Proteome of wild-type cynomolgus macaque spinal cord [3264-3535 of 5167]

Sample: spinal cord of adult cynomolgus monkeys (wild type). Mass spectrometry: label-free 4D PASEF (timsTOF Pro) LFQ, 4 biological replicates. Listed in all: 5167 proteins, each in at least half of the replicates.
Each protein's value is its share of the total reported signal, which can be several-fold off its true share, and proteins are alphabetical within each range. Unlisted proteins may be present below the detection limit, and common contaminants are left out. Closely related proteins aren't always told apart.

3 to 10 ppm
Gene,Description
A0A2K5TLT5,J domain-containing protein
A0A2K5TSZ1,"Macaca fascicularis brain cDNA clone: QmoA-11142, similar to human peptidase (mitochondrial processing) beta (PMPCB), mRNA, RefSeq: NM_004279.1"
A0A2K5TTH0,PNPLA domain-containing protein
A0A2K5U8K6,non-specific serine/threonine protein kinase
A0A2K5UVL4,Amyloid beta A4 protein-binding family A member 1
A0A2K5V415,Guanine nucleotide-binding protein G(O) subunit alpha
A0A2K5VDM2,Ankyrin-3
A0A2K5VI11,PrdX deacylase domain-containing protein 1
A0A2K5WJR3,Nudix hydrolase 16 like 1
A0A2K5WU58,"Macaca fascicularis brain cDNA clone: QtrA-12942, similar to human eukaryotic translation initiation factor 4E (EIF4E), mRNA, RefSeq: NM_001968.1"
A0A2K5WXF7,"Testis cDNA clone: QtsA-12665, similar to human thyroid hormone receptor interactor 10 (TRIP10)"
A0A7N9D196,"Macaca fascicularis brain cDNA clone: QflA-22844, similar to human leucine-rich repeat LGI family, member 2 (LGI2), mRNA, RefSeq: NM_018176.2"
A0A7N9D3F8,"Testis cDNA clone: QtsA-11811, similar to human calcium/calmodulin-dependent protein kinase IV (CAMK4),mRNA, RefSeq: NM_001744.3"
A0A7N9DAC8,Membrane bound O-acyltransferase domain containing 2
A0A7N9DC80,"Macaca fascicularis brain cDNA clone: QbsB-10029, similar to human PFTAIRE protein kinase 1 (PFTK1), mRNA, RefSeq: NM_012395.2"
A0A7N9IE95,Prostamide/prostaglandin F synthase
AAR2,Protein AAR2 homolog
ACTL6A,Actin-like protein 6A
AGPAT1,1-acyl-sn-glycerol-3-phosphate acyltransferase
AMZ2,Archaemetzincin-2
AP3S1,AP complex subunit sigma
ARAP1,"ArfGAP with RhoGAP domain, ankyrin repeat and PH domain 1"
ARHGAP26,Rho GTPase-activating protein 26
ARHGEF12,Rho guanine nucleotide exchange factor 12
ATCAY,Caytaxin
ATG16L1,Autophagy related 16 like 1
ATG2B,Autophagy related 2B
ATL2,Atlastin-2
ATP6AP2,Renin receptor
ATXN2L,Ataxin 2 like
B2M,Beta-2-microglobulin
BCAS2,Pre-mRNA-splicing factor SPF27
C1orf21,Chromosome 1 open reading frame 21
C6orf136,Chromosome 6 open reading frame 136
CACNB3,Calcium voltage-gated channel auxiliary subunit beta 3
CCDC124,Coiled-coil domain containing 124
CCDC90B,Coiled-coil domain containing 90B
CCDC91,Coiled-coil domain containing 91
CCM2,CCM2 scaffold protein
CDC37L1,"Cell division cycle 37 like 1, HSP90 cochaperone"
CELF2,CUGBP Elav-like family member 2
CEPT1,Choline/ethanolamine phosphotransferase 1
CHMP7,Charged multivesicular body protein 7
COMMD1,COMM domain-containing protein 1
COMMD8,COMM domain containing 8
COPG2,Coatomer subunit gamma
COPZ1,Coatomer subunit zeta
COQ7,"5-demethoxyubiquinone hydroxylase, mitochondrial"
CORO7,Coronin
COX15,Cytochrome c oxidase assembly homolog COX15
CSMD2,CUB and Sushi multiple domains 2
CSNK1G3,non-specific serine/threonine protein kinase
CSPG4,Chondroitin sulfate proteoglycan 4
CYBRD1,Cytochrome b reductase 1
DDHD2,DDHD domain containing 2
DDX43,RNA helicase
DGKZ,Diacylglycerol kinase
DHX29,ATP-dependent RNA helicase DHX29
DMAC2L,Distal membrane arm assembly component 2 like
DMWD,"DM1 locus, WD repeat containing"
DOC2A,Double C2 domain alpha
DOCK7,Dedicator of cytokinesis 7
DPP9,Dipeptidyl peptidase 9
EGM_00239,Ubiquitin-like domain-containing protein
EGM_00343,palmitoyl-protein hydrolase
EGM_01890,Opioid growth factor receptor (OGFr) conserved domain-containing protein
EGM_02844,SCO2 protein
EGM_03352,Tetraspanin
EGM_03390,SPRY domain-containing protein 4
EGM_03483,Cleavage and polyadenylation specificity factor subunit 6
EGM_03503,tryptophan 5-monooxygenase
EGM_03721,RRM domain-containing protein
EGM_03788,Phospholipase B-like
EGM_03938,EGF-like domain-containing protein
EGM_04153,Inositol polyphosphate 1-phosphatase
EGM_04331,Protein FAM134A
EGM_04507,FAD-binding PCMH-type domain-containing protein
EGM_04917,Histone-lysine N-trimethyltransferase SMYD5
EGM_04939,WD repeat-containing protein 54 beta-propeller domain-containing protein
EGM_05210,Contactin-associated protein-like 5
EGM_05266,GH18 domain-containing protein
EGM_05847,Dickkopf N-terminal cysteine-rich domain-containing protein
EGM_05920,Mitochondrial import inner membrane translocase subunit
EGM_06696,Tripartite motif-containing protein 5
EGM_07102,BNIP2 motif-containing molecule at the C-terminal region 1
EGM_07136,Cathepsin L1
EGM_07281,Arrestin C-terminal-like domain-containing protein
EGM_07617,E3 ubiquitin-protein ligase rififylin
EGM_07751,Ribosomal protein S23 mitochondrial conserved domain-containing protein
EGM_07998,Coiled-coil domain-containing protein 43
EGM_09174,Neuropathy target esterase
EGM_09356,Adhesion G protein-coupled receptor L1
EGM_09492,Putative cation-transporting ATPase 13A1
EGM_09580,FXYD domain-containing ion transport regulator
EGM_09726,Fibrillarin
EGM_09949,17-beta-hydroxysteroid dehydrogenase 14
EGM_10080,Zinc finger protein 160
EGM_10303,tRNA methyltransferase 10 homolog C
EGM_10710,Transferrin-like domain-containing protein
EGM_11038,Ras GTPase-activating protein 2
EGM_11056,"phosphatidylinositol-4,5-bisphosphate 3-kinase"
EGM_11829,Uncharacterized protein
EGM_12002,"Cadherin 13, H-cadherin"
EGM_12186,Down syndrome critical region protein A
EGM_12192,Biotin--protein ligase
EGM_12507,receptor protein-tyrosine kinase
EGM_12587,E3 ubiquitin-protein ligase RNF25
EGM_12629,peptidylprolyl isomerase
EGM_12784,ELK domain-containing protein
EGM_13347,Histone H1a
EGM_13457,Tenascin-X
EGM_13868,HECT domain-containing protein
EGM_13928,Uncharacterized protein
EGM_14375,Large ribosomal subunit protein uL1m
EGM_14596,Uncharacterized protein
EGM_14703,Ras-related protein Rab-33B
EGM_14935,Non-specific serine/threonine protein kinase
EGM_15009,Complement component C6
EGM_15181,Arylsulfatase B
EGM_15961,N-acetylgalactosamine kinase
EGM_16145,Secretory carrier-associated membrane protein
EGM_16300,Synaptic vesicle glycoprotein 2B
EGM_16812,Protein kinase domain-containing protein
EGM_16821,Ergosterol biosynthetic protein 28
EGM_17012,Nudix hydrolase domain-containing protein
EGM_17280,Phosphate transporter
EGM_18651,"Cytochrome c oxidase subunit 7A-related protein, mitochondrial"
EGM_18715,"NADH dehydrogenase [ubiquinone] 1 beta subcomplex subunit 11, mitochondrial"
EGM_19081,Long-chain-fatty-acid--CoA ligase 4
EGM_19867,ER membrane protein complex subunit 3
EGM_20154,Gliotactin-like protein
EGM_20490,Syntaxin-binding protein 1
EGM_20574,Phosphatidylinositol 4-kinase type 2
EGM_20723,DDHD domain-containing protein
EIF2D,Eukaryotic translation initiation factor 2D
EIF3G,Eukaryotic translation initiation factor 3 subunit G
ELMOD1,ELMO domain containing 1
EMC2,ER membrane protein complex subunit 2
FAM107A,Family with sequence similarity 107 member A
FAM210A,Family with sequence similarity 210 member A
FBXL16,F-box and leucine rich repeat protein 16
FBXO6,F-box protein 6
G7NVC5,Uncharacterized protein
G7P489,"Macaca fascicularis brain cDNA clone: QflA-16109, similar to human ribonuclease T2 (RNASET2), mRNA, RefSeq: NM_003730.3"
G7PA69,Small ribosomal subunit protein uS14
G7PB73,Inositol hexakisphosphate and diphosphoinositol-pentakisphosphate kinase
G7PIX6,"Testis cDNA, clone: QtsA-18030, similar to human solute carrier family 16 (monocarboxylic acidtransporters), member 7 (SLC16A7)"
G7PSW1,Globin family profile domain-containing protein
GABBR2,Gamma-aminobutyric acid type B receptor subunit 2
GDE1,Glycerophosphodiester phosphodiesterase 1
GET4,Guided entry of tail-anchored proteins factor 4
GSKIP,GSK3-beta interaction protein
GTF2I,General transcription factor IIi
GUCY1A1,guanylate cyclase
HCFC1,Host cell factor C1
HIKESHI,Protein Hikeshi
HNRNPAB,Heterogeneous nuclear ribonucleoprotein A/B
HPCAL4,Hippocalcin like 4
HSD17B8,17-beta hydroxysteroid dehydrogenase 8
HYPK,Huntingtin-interacting protein K
I7GBN2,"Macaca fascicularis brain cDNA clone: QflA-17121, similar to human S-adenosylhomocysteine hydrolase-like 1 (AHCYL1), mRNA, RefSeq: NM_006621.3"
I7GIT0,"Macaca fascicularis brain cDNA clone: QflA-22366, similar to human A kinase (PRKA) anchor protein (gravin) 12 (AKAP12),transcript variant 2, mRNA, RefSeq: NM_144497.1"
IBA57,Iron-sulfur cluster assembly factor IBA57
IKBKG,Inhibitor of nuclear factor kappa B kinase regulatory subunit gamma
INPPL1,"Phosphatidylinositol 3,4,5-trisphosphate 5-phosphatase 2"
ITFG1,T-cell immunomodulatory protein
ITM2C,Integral membrane protein 2C
ITPK1,Inositol-tetrakisphosphate 1-kinase
JOSD2,ubiquitinyl hydrolase 1
KATNAL1,Multifunctional fusion protein
KIAA1549L,KIAA1549 like
KLHDC4,Kelch domain containing 4
KLHL11,Kelch like family member 11
KLKB1,Kallikrein B1
LAMC3,Laminin subunit gamma 3
LAMTOR3,Ragulator complex protein LAMTOR3
MAGI3,"Membrane associated guanylate kinase, WW and PDZ domain containing 3"
MAIP1,Matrix AAA peptidase interacting protein 1
MAN2B1,Lysosomal alpha-mannosidase
MAPK12,mitogen-activated protein kinase
METAP1,Methionine aminopeptidase
MIX23,Protein MIX23
MRPL15,Large ribosomal subunit protein uL15m
MRPS27,Mitochondrial ribosomal protein S27
MRPS34,Mitochondrial ribosomal protein S34
MSTO1,Protein misato homolog 1
MTMR7,phosphatidylinositol-3-phosphatase
MTUS1,Microtubule associated scaffold protein 1
MYH4,Myosin heavy chain 4
NAAA,ceramidase
NADSYN1,Glutamine-dependent NAD(+) synthetase
NASP,Nuclear autoantigenic sperm protein
NBAS,NBAS subunit of NRZ tethering complex
NDUFV3,"NADH dehydrogenase [ubiquinone] flavoprotein 3, mitochondrial"
NECAB1,N-terminal EF-hand calcium binding protein 1
NENF,Neudesin neurotrophic factor
NHLRC2,NHL repeat containing 2
NINJ2,Ninjurin 2
NOP58,Nucleolar protein 58
NRN1,"Macaca fascicularis brain cDNA clone: QmoA-10580, similar to human neuritin 1 (NRN1), mRNA, RefSeq: NM_016588.2"
NSUN2,tRNA (cytosine(34)-C(5))-methyltransferase
NUBP1,Cytosolic Fe-S cluster assembly factor NUBP1
NUP155,Nucleoporin 155
NUP205,Nucleoporin 205
OSBPL10,Oxysterol-binding protein
PARS2,proline--tRNA ligase
PCDH1,Protocadherin 1
PDLIM3,PDZ and LIM domain 3
PDP1,Pyruvate dehydrogenase phosphatase catalytic subunit 1
PGM5,Phosphoglucomutase 5
PHACTR1,Phosphatase and actin regulator
PHACTR2,Phosphatase and actin regulator
PIP4P1,"Type 1 phosphatidylinositol 4,5-bisphosphate 4-phosphatase"
PKLR,Pyruvate kinase
PPAT,Amidophosphoribosyltransferase
PPIH,Peptidyl-prolyl cis-trans isomerase
PPP1R14C,Protein phosphatase 1 regulatory subunit 14
PPP2R2D,Serine/threonine-protein phosphatase 2A 55 kDa regulatory subunit B
PRCP,Prolylcarboxypeptidase
PRKAG1,Protein kinase AMP-activated non-catalytic subunit gamma 1
PRPF6,Pre-mRNA-processing factor 6
PTCD2,"Pentatricopeptide repeat-containing protein 2, mitochondrial"
PTDSS1,Phosphatidylserine synthase
PURB,Purine rich element binding protein B
PXK,PX domain containing serine/threonine kinase like
Q9GKT7,Microtubule-associated protein 1S
RAB39A,"RAB39A, member RAS oncogene family"
RAB3D,Ras-related protein Rab-3
RABGEF1,RAB guanine nucleotide exchange factor 1
RAC3,Rac family small GTPase 3
RALGAPA1,Ral GTPase activating protein catalytic subunit alpha 1
RBBP7,Histone-binding protein RBBP7
RCC1,Regulator of chromosome condensation 1
RFTN1,"Raftlin, lipid raft linker 1"
RRAGB,Ras-related GTP-binding protein
RSL1D1,Ribosomal L1 domain containing 1
RUFY1,RUN and FYVE domain containing 1
S100A9,Protein S100
SDHAF2,"Succinate dehydrogenase assembly factor 2, mitochondrial"
SEC23B,Protein transport protein SEC23
SEC24B,"SEC24 homolog B, COPII coat complex component"
SERPINE2,Serpin family E member 2
SLC25A20,Mitochondrial carnitine/acylcarnitine carrier protein
SLC25A24,Solute carrier family 25 member 24
SLC41A3,Solute carrier family 41 member
SLC7A2,Solute carrier family 7 member 2
SLTM,SAFB like transcription modulator
SPHK2,Sphingosine kinase 2
SPOCK2,"SPARC (osteonectin), cwcv and kazal like domains proteoglycan 2"
SPTBN2,Spectrin beta chain
SRC,Tyrosine-protein kinase
STAT5A,Signal transducer and activator of transcription
TAB1,TGF-beta activated kinase 1 (MAP3K7) binding protein 1
TAMM41,"Phosphatidate cytidylyltransferase, mitochondrial"
TANC2,"Tetratricopeptide repeat, ankyrin repeat and coiled-coil containing 2"
TBCEL,Tubulin folding cofactor E like
TERF2IP,Telomeric repeat-binding factor 2-interacting protein 1
TFB1M,"Dimethyladenosine transferase 1, mitochondrial"
TFCP2,Transcription factor CP2
TMX3,Thioredoxin related transmembrane protein 3
TNKS1BP1,Tankyrase 1 binding protein 1
TPP1,Tripeptidyl-peptidase 1
TRAF6,TNF receptor-associated factor
TUB,Tubby-like protein
TYRO3,receptor protein-tyrosine kinase
UBE2H,Ubiquitin conjugating enzyme E2 H
UBE4B,Ubiquitin conjugation factor E4
UQCC2,Ubiquinol-cytochrome-c reductase complex assembly factor 2
USP46,Ubiquitin specific peptidase 46
VPS37A,VPS37A subunit of ESCRT-I
VPS39,VPS39 subunit of HOPS complex
WDR82,WD repeat domain 82